# GM3 40:1;O2

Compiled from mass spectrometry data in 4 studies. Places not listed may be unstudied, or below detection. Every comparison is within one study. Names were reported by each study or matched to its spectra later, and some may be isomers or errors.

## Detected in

- blood plasma (Homo sapiens); 1 study
- A375 cells (Homo sapiens); 1 study
- aortic valve (Homo sapiens); 1 study
- eye (Mus musculus); 1 study